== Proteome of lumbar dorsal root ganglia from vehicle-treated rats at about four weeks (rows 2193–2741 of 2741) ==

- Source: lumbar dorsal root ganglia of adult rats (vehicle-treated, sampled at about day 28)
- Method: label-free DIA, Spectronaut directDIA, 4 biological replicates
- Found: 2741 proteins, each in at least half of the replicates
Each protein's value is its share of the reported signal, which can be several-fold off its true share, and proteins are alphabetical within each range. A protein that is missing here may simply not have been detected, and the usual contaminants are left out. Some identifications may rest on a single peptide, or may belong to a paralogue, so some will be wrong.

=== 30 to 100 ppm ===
- Alanyl-tRNA editing protein Aarsd1 (Aarsd1)
- ATP-binding cassette subfamily E member 1 (Abce1)
- ATP-binding cassette subfamily F member 2 (Abcf2)
- ATP-binding cassette sub-family F member 3 (Abcf3)
- Monoacylglycerol lipase ABHD6 (Abhd6)
- Short/branched chain specific acyl-CoA dehydrogenase, mitochondrial (Acadsb)
- Acyl-CoA-binding domain-containing protein 5 (Acbd5)
- Angiotensin-converting enzyme 2 (Ace2)
- Acetylcholinesterase (Ache)
- Acyl-CoA thioesterase 11 (Acot11)
- Peroxisomal acyl-coenzyme A oxidase 3 (Acox3)
- Long-chain-fatty-acid--CoA ligase 4 (Acsl4)
- Actinin alpha 3 (Actn3)
- ADAM metallopeptidase domain 22 (Adam22)
- ADP-dependent glucokinase (Adpgk)
- Adipocyte enhancer-binding protein 1 (Aebp1)
- Actin filament-associated protein 1-like 2 (Afap1l2)
- Acylglycerol kinase (Agk)
- 1-acyl-sn-glycerol-3-phosphate acyltransferase (Agpat1)
- Adenosylhomocysteinase (Ahcyl2)
- Delta-1-pyrroline-5-carboxylate synthase (Aldh18a1)
- Ankyrin 2 (Ank2)
- Methylthioribulose-1-phosphate dehydratase (Apip)
- ARFGEF family member 3 (Arfgef3)
- Arylsulfatase A (Arsa)
- Asparagine synthetase [glutamine-hydrolyzing] (Asns)
- ATPase family AAA domain-containing protein 3A (Atad3a)
- Cysteine protease ATG4B (Atg4b)
- Calcium-transporting ATPase type 2C member 1 (Atp2c1)
- V-type proton ATPase 16 kDa proteolipid subunit c (Atp6v0c)
- Phospholipid-transporting ATPase (Atp8a2)
- Phospholipid-transporting ATPase (Atp9a)
- BRISC and BRCA1-A complex member 2 (Babam2)
- Barrier-to-autointegration factor (Banf1)
- BCL2-like 13 (Bcl2l13)
- BCL2-associated transcription factor 1, isoform CRA_a (Bclaf1)
- Complement C1q subcomponent subunit B (C1qb)
- C2CD2-like (C2cd2l)
- Complement C8 alpha chain (C8a)
- Complement component C8 beta chain (C8b)
- Calcium-binding protein 39-like (Cab39l)
- Voltage-dependent L-type calcium channel subunit beta-3 (Cacnb3)
- Calcium/calmodulin-dependent protein kinase ID (Camk1d)
- Calcium/calmodulin-dependent protein kinase type II subunit alpha (Camk2a)
- Core-binding factor subunit beta (Cbfb)
- Coiled-coil domain-containing protein 22 (Ccdc22)
- Coiled-coil domain-containing protein 93 (Ccdc93)
- Platelet glycoprotein 4 (Cd36)
- CDC42 effector protein (Rho GTPase binding) 4 (Predicted), isoform CRA_a (Cdc42ep4)
- CDP-diacylglycerol--inositol 3-phosphatidyltransferase (Cdipt)
- Cerebellar degeneration-related protein 2-like (Cdr2l)
- Complement factor I (Cfi)
- Chromodomain helicase DNA-binding protein 4 (Chd4)
- Chromatin target of PRMT1-like 1 (Chtopl1)
- Anamorsin (Ciapin1)
- Cytoskeleton-associated protein 5 (Ckap5)
- C-type lectin domain family 2 member L (Clec2l)
- Contactin-2 (Cntn2)
- Coenzyme A synthase (Coasy)
- Component of oligomeric golgi complex 5 (Cog5)
- Collagen beta(1-O)galactosyltransferase 1 (Colgalt1)
- COP9 (Constitutive photomorphogenic) homolog, subunit 6 (Arabidopsis thaliana) (Predicted), isoform CRA_a (Cops6)
- Oxygen-dependent coproporphyrinogen-III oxidase, mitochondrial (Cpox)
- Protein cereblon (Crbn)
- Crk-like protein (Crkl)
- Casein kinase I isoform alpha (Csnk1a1)
- CTP synthase (Ctps1)
- Cullin 4A (Cul4a)
- Cytochrome P450, family 2, subfamily s, polypeptide 1 (Cyp2s1)
- Serine/threonine-protein kinase DCLK2 (Dclk2)
- m7GpppX diphosphatase (Dcps)
- DNA damage-inducible 1 homolog 2 (Ddi2)
- DEAD (Asp-Glu-Ala-Asp) box polypeptide 3 (Ddx3)
- Dehydrogenase/reductase SDR family member 7B (Dhrs7b)
- DnaJ heat shock protein family (Hsp40) member C6 (Dnajc6)
- DnaJ heat shock protein family (Hsp40) member C7 (Dnajc7)
- Dedicator of cytokinesis 7 (Dock7)
- Dolichol-phosphate mannosyltransferase subunit 1 (Dpm1)
- Developmentally-regulated GTP-binding protein 1 (Drg1)
- Dysferlin (Dysf)
- Ecm29 proteasome adaptor and scaffold (Ecpas)
- Enhancer of mRNA-decapping protein 4 (Edc4)
- Endonuclease/exonuclease/phosphatase family domain-containing protein 1 (Eepd1)
- Eukaryotic translation initiation factor 1A, X-linked (Eif1ax)
- Translation initiation factor eIF2B subunit gamma (Eif2b3)
- Eukaryotic translation initiation factor 3 subunit H (Eif3h)
- Eukaryotic translation initiation factor 3 subunit M (Eif3m)
- Elongator complex protein 1 (Elp1)
- Elongator complex protein 3 (Elp3)
- Emerin (Emd)
- Ectonucleoside triphosphate diphosphohydrolase 1 (Entpd1)
- Erythrocyte membrane protein band 4.1-like 1 (Epb41l1)
- Epsin-1 (Epn1)
- Epsin-2 (Epn2)
- Exocyst complex component 7 (Exoc7)
- Endonuclease G-like 1 (Predicted), isoform CRA_d (Exog)
- Coagulation factor X (F10)
- Uncharacterized protein (F1LXY6)
- FAS-associated factor 1 (Faf1)
- Oxaloacetate tautomerase FAHD1, mitochondrial (Fahd1)
- Fibulin 2 (Fbln2)
- Peptidylprolyl isomerase (Fkbp10)
- Flavin-containing monooxygenase 1 (Fmo1)
- Farnesyltransferase, CAAX box, alpha (Fnta)
- FRY-like transcription coactivator (Fryl)
- GRB2-associated-binding protein 1 (Gab1)
- Galactosylceramidase (Galc)
- Polypeptide N-acetylgalactosaminyltransferase (Galnt2)
- Glucan (1,4-alpha-), branching enzyme 1 (Gbe1)
- Golgi brefeldin A-resistant guanine nucleotide exchange factor 1 (Gbf1)
- Glutamate--cysteine ligase catalytic subunit (Gclc)
- Glycine cleavage system H protein, mitochondrial (Gcsh)
- Ganglioside-induced differentiation-associated protein 1-like 1 (Gdap1l1)
- Lysophospholipase D GDPD1 (Gdpd1)
- Golgi to ER traffic protein 4 (Get4)
- Dihydroxyacetone phosphate acyltransferase (Gnpat)
- Glucosamine-6-phosphate isomerase (Gnpda2)
- Golgin subfamily A member 2 (Golga2)
- Golgi integral membrane protein 4 (Golim4)
- G protein-coupled receptor 89B (Gpr89b)
- GRIP1-associated protein 1 (Gripap1)
- General transcription factor II-I (Gtf2i)
- HBS1-like protein (Hbs1l)
- HECT domain E3 ubiquitin protein ligase 3 (Hectd3)
- 3-hydroxyisobutyryl-CoA hydrolase, mitochondrial (Hibch)
- Heparan sulfate 2-O-sulfotransferase 1 (Hs2st1)
- Putative hydroxypyruvate isomerase (Hyi)
- Importin 4 (Ipo4)
- Importin 7 (Ipo7)
- Integrin beta (Itgb8)
- ITPR-interacting domain-containing 2 (Itprid2)
- Junction plakoglobin (Jup)
- KN motif and ankyrin repeat domains 4 (Kank4)
- Kinesin-associated protein 3 (Kifap3)
- Importin subunit alpha-5 (Kpna1)
- Ragulator complex protein LAMTOR3 (Lamtor3)
- La-related protein 7 (Larp7)
- Low-density lipoprotein receptor (Ldlr)
- Galectin-3-binding protein (Lgals3bp)
- Lysosomal acid lipase/cholesteryl ester hydrolase (Lipa)
- Lipase maturation factor 2 (Lmf2)
- LIM domain 7 (Lmo7)
- RUN and FYVE domain-containing 2 (LOC100910755)
- Parkinson disease 7 domain containing 1 (Predicted), isoform CRA_a (LOC100911365)
- Spermidine synthase (LOC100912604)
- Uncharacterized protein (LOC102546963)
- Signal recognition particle subunit SRP72 (LOC108348180)
- Lysophosphatidylcholine acyltransferase 4 (Lpcat4)
- Mitogen-activated protein kinase kinase kinase 20 (Map3k20)
- Membrane-associated ring finger (C3HC4) 5 (March5)
- Membrane-bound glycerophospholipid O-acyltransferase 2 (Mboat2)
- Malignant T-cell-amplified sequence 1 (Mcts1)
- Mitochondrial calcium uniporter (Mcu)
- MINDY lysine 48 deubiquitinase 3 (Mindy3)
- Methylmalonyl-CoA mutase (Mmut)
- Mannose-6-phosphate isomerase (Mpi)
- Myosin phosphatase Rho-interacting protein (Mprip)
- Large ribosomal subunit protein mL49 (Mrpl49)
- Mitochondrial ribosomal protein S9 (Mrps9)
- Methylsterol monooxygenase 1 (Msmo1)
- Misato homolog 1 (Drosophila) (Predicted), isoform CRA_a (Msto1)
- Myotubularin-related protein 7 (Mtmr7)
- Myb-binding protein 1A (Mybbp1a)
- Myosin VI (Myo6)
- N-alpha-acetyltransferase 25, NatB auxiliary subunit (Naa25)
- Nicotinamide phosphoribosyltransferase (Nampt)
- ATP-dependent (S)-NAD(P)H-hydrate dehydratase (Naxd)
- Nicastrin (Ncstn)
- Nebulette (Nebl)
- Peptide-N(4)-(N-acetyl-beta-glucosaminyl)asparagine amidase (Ngly1)
- Nipsnap homolog 3A (C. elegans) (Nipsnap3b)
- Nuclear receptor-binding protein 2 (Nrbp2)
- 5'-nucleotidase (Nt5c3a)
- 5'-nucleotidase domain-containing 3 (Nt5dc3)
- Negative regulator of ubiquitin-like proteins 1 (Nub1)
- Odr-4 GPCR localization factor homolog (Odr4)
- Protein O-GlcNAcase (Oga)
- Oxysterol-binding protein (Osbp)
- Oxysterol-binding protein-related protein 1 (Osbpl1a)
- Oxysterol-binding protein (Osbpl3)
- Oxysterol-binding protein (Osbpl6)
- OTU domain-containing 6B (Otud6b)
- Phosphofurin acidic cluster sorting protein 2 (Pacs2)
- Poly [ADP-ribose] polymerase 1 (Parp1)
- Parvin, beta (Parvb)
- Propionyl coenzyme A carboxylase, beta polypeptide (Pccb)
- Programmed cell death protein 4 (Pdcd4)
- Pyruvate dehydrogenase phosphatase regulatory subunit (Pdpr)
- Chronophin (Pdxp)
- Glycerol-3-phosphate phosphatase (Pgp)
- Pleckstrin homology-like domain family B member 1 (Phldb1)
- Phosphatidylinositol 4-kinase type 2-alpha (Pi4k2a)
- Phosphatidylinositol 4-phosphate 5-kinase type-1 gamma (Pip5k1c)
- Pitrilysin metallopeptidase 1 (Pitrm1)
- Phosphomannomutase (Pmm1)
- Protein phosphatase 1G (Ppm1g)
- Protein phosphatase inhibitor 2 (Ppp1r2)
- Serine/threonine-protein phosphatase 2A 56 kDa regulatory subunit (Ppp2r5d)
- Pre-mRNA processing factor 8, isoform CRA_a (Prpf8)
- Protein PRRC1 (Prrc1)
- Proteasome (Prosome, macropain) activator subunit 1 (Psme1)
- Tyrosine-protein phosphatase non-receptor type 11 (Ptpn11)
- Parvalbumin alpha (Pvalb)
- Paxillin (Pxn)
- Pyrroline-5-carboxylate reductase 2 (Pycr2)
- Glycogen phosphorylase, liver form (Pygl)
- RAB11 family-interacting protein 5 (Rab11fip5)
- Rab3 GTPase-activating protein catalytic subunit (Rab3gap1)
- RAB9B, member RAS oncogene family (Rab9b)
- Rap1 GTPase-activating protein (Rap1gap)
- RAP1 GTPase-activating protein 2 (Rap1gap2)
- Ras-related protein Rap-2b (Rap2b)
- Ras GTPase-activating protein 3 (Rasa3)
- Histone-binding protein RBBP7 (Rbbp7)
- LOC682908 protein (Rcc1)
- Radixin (Rdx)
- Similar to RIKEN cDNA 9330182L06 (RGD1563349)
- Regulator of G-protein signaling 10 (Rgs10)
- Myosin regulatory light chain RLC-A (Rlc-a)
- E3 ubiquitin-protein ligase RNF123 (Rnf123)
- mRNA cap guanine-N(7) methyltransferase (Rnmt)
- RNA transcription, translation and transport factor (Rtraf)
- Spliceosome-associated factor 3, U4/U6 recycling protein (Sart3)
- Spermidine/spermine N1-acetyl transferase 2 (Predicted), isoform CRA_a (Sat2)
- Ribosome maturation protein SBDS (Sbds)
- 45 kDa calcium-binding protein (Sdf4)
- Protein SEC13 homolog (Sec13)
- SEC14-like protein 2 (Sec14l2)
- Thioredoxin reductase-like selenoprotein T (Selenot)
- Septin-5 (Septin5)
- Protein Z-dependent protease inhibitor (Serpina10)
- Splicing factor 3A subunit 2 (Sf3a2)
- Secreted frizzled-related protein 5 (Sfrp5)
- Beta-sarcoglycan (Sgcb)
- SH3 and PX domains 2B (Sh3pxd2b)
- Sialate O-acetylesterase (Siae)
- Sigma non-opioid intracellular receptor 1 (Sigmar1)
- Superkiller complex protein 8 (Skic8)
- Excitatory amino acid transporter 1 (Slc1a3)
- SWI/SNF-related, matrix-associated, actin-dependent regulator of chromatin, subfamily c, member 2 (Smarcc2)
- Structural maintenance of chromosomes protein (Smc3)
- WD40 repeat-containing protein SMU1 (Smu1)
- U5 small nuclear ribonucleoprotein 200 kDa helicase (Snrnp200)
- Small nuclear ribonucleoprotein U5 subunit 40 (Snrnp40)
- SNW domain-containing 1 (Snw1)
- Sorting nexin (Snx18)
- Sorting nexin-27 (Snx27)
- Sortilin-related VPS10 domain-containing receptor 2 (Sorcs2)
- Sperm-associated antigen 9 (Spag9)
- SPARC/osteonectin, cwcv and kazal-like domains proteoglycan 2 (Spock2)
- Signal recognition particle subunit SRP54 (Srp54)
- Double-stranded RNA-binding protein Staufen homolog 2 (Stau2)
- Starch-binding domain-containing protein 1 (Stbd1)
- Syntaxin-6 (Stx6)
- Sulfotransferase 1A1 (Sult1a1)
- SWAP complex protein (Predicted), isoform CRA_b (Swap70)
- Synapsin-1 (Syn1)
- TBC1 domain family, member 13 (Tbc1d13)
- Similar to TBC1 domain family, member 8 (Tbc1d9b)
- Tcerg1 protein (Tcerg1)
- RCG51933, isoform CRA_a (Tdrkh)
- Thrombospondin-4 (Thbs4)
- Mitochondrial import inner membrane translocase subunit TIM44 (Timm44)
- DNA topoisomerase 2-alpha (Top2a)
- Tumor protein D52 (Tpd52)
- Tubulin polymerization-promoting protein (Tppp)
- Translin-associated protein X (Tsnax)
- Tubulin beta chain (Tubb1)
- Tubulin gamma-1 chain (Tubg1)
- NEDD8-activating enzyme E1 catalytic subunit (Uba3)
- Ubiquitin protein ligase E3C (Ube3c)
- Ubiquilin 2 (Ubqln2)
- Ubiquitin carboxyl-terminal hydrolase (Uchl5)
- Ufm1-specific protease 2 (Ufsp2)
- Uracil phosphoribosyltransferase homolog (Uprt)
- Ubiquitin carboxyl-terminal hydrolase 15 (Usp15)
- Ubiquitin specific protease 8 (Predicted) (Usp8)
- Protein VAC14 homolog (Vac14)
- Vesicle-associated membrane protein 7 (Vamp7)
- Vasodilator-stimulated phosphoprotein (Vasp)
- VPS51 GARP complex subunit (Vps51)
- von Willebrand factor A domain-containing 8 (Vwa8)
- WASH complex subunit 2 (Washc2)
- WD repeat and FYVE domain-containing 1 (Wdfy1)
- Wolfram syndrome 1 homolog (Human) (Wfs1)
- X-ray repair cross-complementing 6 (Xrcc6)
- CAAX prenyl protease (Zmpste24)
- Outer kinetochore KNL1 complex subunit ZWINT (Zwint)

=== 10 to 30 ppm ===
- ATP-binding cassette subfamily A member 9 (Abca9)
- Apoptotic chromatin condensation inducer 1 (Acin1)
- Lysosomal acid phosphatase (Acp2)
- Actin-like 6A (Actl6a)
- Arf-GAP domain and FG repeat-containing protein 1 (Agfg1)
- Protein argonaute-3 (Ago3)
- Aldo-keto reductase family 7 member A3 (Akr7a3)
- Delta-aminolevulinic acid dehydratase (Alad)
- Aldehyde dehydrogenase family 16 member A1 (Aldh16a1)
- Ankyrin repeat and FYVE domain-containing 1 (Ankfy1)
- DCC-interacting protein 13-beta (Appl2)
- ArfGAP with RhoGAP domain, ankyrin repeat and PH domain 1 (Arap1)
- ADP-ribosylation factor GTPase-activating protein 2 (Arfgap2)
- Arfaptin-1 (Arfip1)
- Rho GTPase-activating protein 35 (Arhgap35)
- Rho guanine nucleotide exchange factor 10 (Arhgef10)
- Armadillo repeat-containing protein 1 (Armc1)
- Armadillo repeat containing 6 (Armc6)
- Ubiquitin-like modifier-activating enzyme ATG7 (Atg7)
- Sarcoplasmic/endoplasmic reticulum calcium ATPase 1 (Atp2a1)
- Plasma membrane calcium-transporting ATPase 2 (Atp2b2)
- Bridging integrator 2 (Bin2)
- Serine/threonine-protein kinase BRSK1 (Brsk1)
- Complement C5 (C5)
- Calmodulin-regulated spectrin-associated protein 2 (Camsap2)
- Uncharacterized protein (Caprin2)
- Cysteinyl-tRNA synthetase 2, mitochondrial (Cars2)
- Coiled-coil and C2 domain-containing protein 1B (Cc2d1b)
- CD2-associated protein (Cd2ap)
- Serine/threonine-protein kinase MRCK alpha (Cdc42bpa)
- Serine/threonine-protein kinase MRCK beta (Cdc42bpb)
- Cadherin 5 (Cdh5)
- CDK5 regulatory subunit-associated protein 3 (Cdk5rap3)
- Centrosomal protein 192 (Cep192)
- Centrin 2 (Cetn2)
- Charged multivesicular body protein 3 (Chmp3)
- Citramalyl-CoA lyase, mitochondrial (Clybl)
- CCR4-NOT transcription complex, subunit 1 (Cnot1)
- Component of oligomeric golgi complex 3 (Cog3)
- Component of oligomeric golgi complex 4 (Cog4)
- COMM domain-containing protein 3 (Commd3)
- Copine-1 (Cpne1)
- Cytokine receptor-like factor 3 (Crlf3)
- Ketimine reductase mu-crystallin (Crym)
- Casein kinase 2 alpha 2 (Csnk2a2)
- Di-N-acetylchitobiase (Ctbs)
- Coxsackievirus and adenovirus receptor homolog (Cxadr)
- Dynactin subunit 5 (Dctn5)
- DCN1-like protein (Dcun1d1)
- Nucleolar RNA helicase 2 (Ddx21)
- DEAD (Asp-Glu-Ala-Asp) box polypeptide 23 (Predicted), isoform CRA_b (Ddx23)
- Dehydrogenase/reductase SDR family member 4 (Dhrs4)
- Dehydrogenase/reductase 7 (Dhrs7)
- H/ACA ribonucleoprotein complex subunit DKC1 (Dkc1)
- Dmx-like 2 (Dmxl2)
- DnaJ (Hsp40) homolog, subfamily B, member 1 (Predicted), isoform CRA_b (Dnajb1)
- DnaJ heat shock protein family (Hsp40) member C13 (Dnajc13)
- DnaJ homolog subfamily C member 5 (Dnajc5)
- Dynein light chain Tctex-type 1 (Dynlt1)
- EH domain-binding protein 1 (Ehbp1)
- Interferon-induced, double-stranded RNA-activated protein kinase (Eif2ak2)
- Eukaryotic translation initiation factor 5B (Eif5b)
- ERGIC and golgi 2 (Ergic2)
- Exocyst complex component 2 (Exoc2)
- Exocyst complex component (Exoc6b)
- Coagulation factor V (F5)
- Uncharacterized protein (F7FA68)
- Family with sequence similarity 114, member A1 (Fam114a1)
- Uncharacterized protein (FAM120C)
- Family with sequence similarity 49, member A (Fam49a)
- Fibrillarin-like 1 (Fbll1)
- Peptidylprolyl isomerase (Fkbp5)
- FLII, actin-remodeling protein (Flii)
- Cyclin-G-associated kinase (Gak)
- UDP-glucose 4-epimerase (Gale)
- Glycine amidinotransferase, mitochondrial (Gatm)
- Guanylate-binding protein 2 (Gbp2)
- GCN1 activator of EIF2AK4 (Gcn1)
- Golgi-associated, gamma adaptin ear-containing, ARF-binding protein 1 (Gga1)
- Glycerol kinase (Gk)
- Cytokine-like nuclear factor N-PAC (Glyr1)
- Guanine nucleotide-binding protein subunit beta-5 (Gnb5)
- Guanine nucleotide-binding protein-like 1 (Gnl1)
- Golgi autoantigen, golgin subfamily a, 5, isoform CRA_a (Golga5)
- Golgin B1 (Golgb1)
- Glycoprotein Ib platelet subunit alpha (Gp1ba)
- Glypican-1 (Gpc1)
- Glypican 6 (Gpc6)
- GRAM domain-containing 1B (Gramd1b)
- Beta-adrenergic receptor kinase 1 (Grk2)
- GrpE protein homolog 1, mitochondrial (Grpel1)
- Heat shock 70 kDa protein 14 (Hspa14)
- Insulin-like growth factor 2 receptor (Igf2r)
- Inositol polyphosphate-4-phosphatase type I A (Inpp4a)
- IQ motif and SEC7 domain-containing protein 1 (Iqsec1)
- Kinesin-like protein KIF3C (Kif3c)
- Importin subunit alpha (Kpna4)
- LETM1 domain-containing 1 (Letmd1)
- Galectin (Lgalsl)
- LIM domain and actin-binding protein 1 (Lima1)
- Microfibril associated protein 4 (LOC102553715)
- Lymphocyte specific 1, isoform CRA_a (Lsp1)
- Latent-transforming growth factor beta-binding protein 4 (Ltbp4)
- Leucine zipper transcription factor-like protein 1 (Lztfl1)
- Microtubule-actin cross-linking factor 1 (Macf1)
- MAGE family member D2 (Maged2)
- Membrane-associated guanylate kinase, WW and PDZ domain-containing protein 1 (Magi1)
- Alpha-mannosidase 2C1 (Man2c1)
- C-Jun-amino-terminal kinase-interacting protein 3 (Mapk8ip3)
- Serine/threonine-protein kinase MARK2 (Mark2)
- Myoglobin (Mb)
- Methylmalonyl CoA epimerase (Mcee)
- Protein MEMO1 (Memo1)
- Methionine aminopeptidase (Metap1)
- Mitochondrial fission factor (Mff)
- Mitofusin-2 (Mfn2)
- MIA SH3 domain ER export factor 2 (Mia2)
- MON2 homolog, regulator of endosome-to-Golgi-trafficking (Mon2)
- Mannose receptor, C type 1 (Mrc1)
- Mitochondrial ribosomal protein S23 (Mrps23)
- Metastasis-associated 1 family, member 2 (Mta2)
- Myotubularin-related protein 9 (Mtmr9)
- Multivesicular body subunit 12B (Mvb12b)
- Myosin-4 (Myh1)
- Myosin regulatory light chain 11 (Myl11)
- Unconventional myosin-Id (Myo1d)
- Myoferlin (Myof)
- N-alpha-acetyltransferase 11 (Naa11)
- Neuroblastoma-amplified sequence (Nbas)
- NCK-interacting protein with SH3 domain (Nckipsd)
- NLR family member X1 (Nlrx1)
- Nucleolar protein 58 (Nop58)
- Aminopeptidase-like 1 (Npepl1)
- Nuclear receptor binding protein (Nrbp1)
- Nucleoside-triphosphatase, cancer-related (Ntpcr)
- NudC domain-containing protein 2 (Nudcd2)
- Bis(5'-nucleosyl)-tetraphosphatase [asymmetrical] (Nudt2)
- Nuclear pore complex protein Nup155 (Nup155)
- Protein OS-9 (Os9)
- Oxysterol-binding protein (Osbpl8)
- OTU deubiquitinase 7B (Otud7b)
- Phosphatase domain-containing, paladin 1 (Pald1)
- Pre-B-cell leukemia transcription factor-interacting protein 1 (Pbxip1)
- [Pyruvate dehydrogenase [acetyl-transferring]]-phosphatase 1, mitochondrial (Pdp1)
- 3-phosphoinositide-dependent protein kinase 1 (Pdpk1)
- GPI-anchor transamidase (Pigk)
- Peptidyl-prolyl cis-trans isomerase (Pin4)
- 1-phosphatidylinositol 4,5-bisphosphate phosphodiesterase beta-1 (Plcb1)
- Phosphatidylinositol-specific phospholipase C, X domain-containing 3 (Plcxd3)
- Pleckstrin (Plek)
- Polyribonucleotide nucleotidyltransferase 1 (Pnpt1)
- Peptidyl-prolyl cis-trans isomerase G (Ppig)
- Peptidyl-prolyl cis-trans isomerase (Ppih)
- Protoporphyrinogen oxidase (Ppox)
- Protein phosphatase 1, regulatory subunit 21 (Ppp1r21)
- Serine/threonine-protein phosphatase 2A 56 kDa regulatory subunit (Ppp2r5c)
- 5'-AMP-activated protein kinase subunit beta-2 (Prkab2)
- Protein arginine N-methyltransferase 5 (Prmt5)
- Pentatricopeptide repeat domain 3 (Ptcd3)
- Prostaglandin E synthase 2 (Ptges2)
- Receptor-type tyrosine-protein phosphatase alpha (Ptpra)
- Peptidyl-tRNA hydrolase 2 (Ptrh2)
- Ras-related protein Rab-34 (Rab34)
- RAB6B, member RAS oncogene family (Rab6b)
- G protein-coupled receptor 21 (Predicted), isoform CRA_a (Rabgap1)
- RAN-binding protein 2 (Ranbp2)
- RCG54895, isoform CRA_a (Reck)
- RAB11-binding and LisH domain, coiled-coil and HEAT repeat-containing (Relch)
- Oligoribonuclease, mitochondrial (Rexo2)
- Similar to Protein Njmu-R1 (RGD1310429)
- RCG23529, isoform CRA_a (RGD1561590)
- Regulator of microtubule dynamics protein 3 (Rmdn3)
- Rabphilin-3A (Rph3a)
- Ribose 5-phosphate isomerase A (Rpia)
- Regulation of nuclear pre-mRNA domain-containing 1B (Rprd1b)
- Small ribosomal subunit protein uS14 (Rps29)
- Sarcosine dehydrogenase, mitochondrial (Sardh)
- SET-binding factor 1 (Sbf1)
- Sec1 family domain-containing 2 (Scfd2)
- Succinate dehydrogenase complex subunit C (Sdhc)
- Protein transport protein SEC23 (Sec23b)
- SEC24 homolog A, COPII coat complex component (Sec24a)
- SEC24 homolog B, COPII coat complex component (Sec24b)
- Selenophosphate synthetase 1 (Sephs1)
- Splicing factor 3B subunit 4 (Sf3b4)
- Small glutamine-rich tetratricopeptide repeat-containing protein beta (Sgtb)
- Nucleotide exchange factor SIL1 (Sil1)
- Ski2-like RNA helicase (Skiv2l)
- Mitochondrial adenyl nucleotide antiporter SLC25A25 (Slc25a25)
- Solute carrier family 2, facilitated glucose transporter member 3 (Slc2a3)
- Slc30a9
- Anion exchange protein (Slc4a4)
- SWI/SNF-related matrix-associated actin-dependent regulator of chromatin subfamily A member 4 (Smarca4)
- Structural maintenance of chromosomes protein 1A (Smc1a)
- Synaptosomal-associated protein 23 (Snap23)
- Sorting nexin (Snx9)
- Squalene monooxygenase (Sqle)
- SLIT-ROBO Rho GTPase-activating protein 2 (Srgap2)
- Signal recognition particle 19 (Srp19)
- Signal transducer and activator of transcription (Stat2)
- Signal transducer and activator of transcription 5B (Stat5b)
- Staufen double-stranded RNA-binding protein 1 (Stau1)
- Syntaxin 16 (Stx16)
- Syntaxin-18 (Stx18)
- Syntaxin-5 (Stx5)
- Syntaxin-8 (Stx8)
- Sad1 and UNC84 domain-containing 1 (Sun1)
- TAP-binding protein (Tapbp)
- Treacle ribosome biogenesis factor 1 (Tcof1)
- TIP41-like protein (Tiprl)
- Triokinase/FMN cyclase (Tkfc)
- Trimethyllysine dioxygenase, mitochondrial (Tmlhe)
- Transmembrane protease, serine 5 (Spinesin), isoform CRA_a (Tmprss5)
- Tankyrase 1-binding protein 1 (Tnks1bp1)
- Target of myb1 homolog (Chicken) (Tom1)
- Torsin-1A-interacting protein 1 (Tor1aip1)
- Tripartite motif-containing protein 46 (Trim46)
- Tetratricopeptide repeat protein 5 (Ttc5)
- Tubulin tyrosine ligase-like 12 (Ttll12)
- Uveal autoantigen with coiled-coil domains and ankyrin repeats (Uaca)
- 2-hydroxyacylsphingosine 1-beta-galactosyltransferase (Ugt8)
- Deubiquitinating protein VCPIP1 (Vcpip1)
- Vezatin (Vezt)
- Vacuolar protein-sorting-associated protein 36 (Vps36)
- Syndetin (Vps50)
- VPS53 subunit of GARP complex (Vps53)
- WASH complex subunit 5 (Washc5)
- Actin nucleation-promoting factor WASL (Wasl)
- WD repeat domain 11 (Wdr11)
- WD repeat domain 37 (Wdr37)
- WD repeat-containing protein 7 (Wdr7)
- WD repeat domain 82 (Wdr82)
- Exportin 5 (Xpo5)
- ATP-dependent zinc metalloprotease YME1L1 (Yme1l1)
- Zinc finger CCCH domain-containing protein 15 (Zc3h15)

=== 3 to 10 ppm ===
- A-kinase-anchoring protein 9 (Akap9)
- Brefeldin A-inhibited guanine nucleotide-exchange protein 1 (Arfgef1)
- RBR-type E3 ubiquitin transferase (Arih1)
- Voltage-dependent calcium channel subunit alpha-2/delta-1 (Cacna2d1)
- Cilia- and flagella-associated protein 36 (Cfap36)
- Ectonucleoside triphosphate diphosphohydrolase 5 (Entpd5)
- Fumarylacetoacetase (Fah)
- Fragile X messenger ribonucleoprotein 1 (Fmr1)
- Mannose-1-phosphate guanylyltransferase regulatory subunit alpha (Gmppa)
- Golgi autoantigen, golgin subfamily a, 1 (Predicted) (Golga1)
- Multimerin 1 (Mmrn1)
- Interferon-induced GTP-binding protein Mx2 (Mx2/Mx3)
- Myosin-7 (Myh7)
- Myosin light chain 1/3, skeletal muscle isoform (Myl1)
- Neuronal calcium sensor 1 (Ncs1)
- Nucleolar and coiled-body phosphoprotein 1 (Nolc1)
- Serine/threonine-protein kinase PAK 1 (Pak1)
- Ethanolamine-phosphate cytidylyltransferase (Pcyt2)
- Phosphoinositide 3-kinase regulatory subunit 4 (Pik3r4)
- Protein O-glucosyltransferase 3 (Poglut3)
- Rab3 GTPase-activating protein non-catalytic subunit (Rab3gap2)
- Serine palmitoyltransferase 2 (Sptlc2)
- Tripartite motif-containing 16 (Trim16)
- Transient receptor potential cation channel subfamily V member 2 (Trpv2)
- Ubiquitin-associated and SH3 domain-containing, B (Ubash3b)
- Zinc finger CCCH-type antiviral protein 1 (Zc3hav1)